# H16_A1649 – 3-Demethylubiquinone-9 3-methyltransferase in Cupriavidus necator [Q0KB40]

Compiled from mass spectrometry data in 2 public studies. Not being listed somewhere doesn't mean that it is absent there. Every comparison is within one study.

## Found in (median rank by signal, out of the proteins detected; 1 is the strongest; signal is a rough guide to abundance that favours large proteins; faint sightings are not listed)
* cultured cells — no. 1100 of 3100 (2 studies, 770 to 1400)

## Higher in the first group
* Cupriavidus necator H16 strain 2071 autotrophic cultures | 5% CO2 vs 0.05% CO2 | 3.7-fold (n=3)

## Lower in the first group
* Cupriavidus necator H16 cells from substrate-limited chemostats | dilution rate 0.25 per h vs 0.05 per h, both fructose-limited | 2.9-fold (n=4)
* Cupriavidus necator H16 cells from substrate-limited chemostats | dilution rate 0.25 per h vs 0.05 per h, both formate-limited | 5.2-fold (n=4)